NCKAP1 NCK associated protein 1 in Canis lupus

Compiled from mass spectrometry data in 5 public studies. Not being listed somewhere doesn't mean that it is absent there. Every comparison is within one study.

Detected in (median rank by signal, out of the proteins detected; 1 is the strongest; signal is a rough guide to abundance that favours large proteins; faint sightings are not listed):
- endothelial colony-forming cells; #840 of 7200 (1 study)
- mammary tumor; #1200 of 2000 (1 study)

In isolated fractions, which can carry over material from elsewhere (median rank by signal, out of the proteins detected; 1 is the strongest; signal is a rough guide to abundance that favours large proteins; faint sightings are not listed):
- dog uterine stromal cells, extracellular vesicles; #480 of 2200 (1 study)
- distal colon, mucus; #820 of 3600 (1 study)
- proximal colon, mucus; #910 of 3200 (1 study)

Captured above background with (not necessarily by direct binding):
- streptavidin pull-downs of APEX2 proximity-labelled proteins from MDCK-II cells | Pals1-APEX2-EGFP with H2O2 (0 min) vs no-peroxide control | 7-fold (n=3)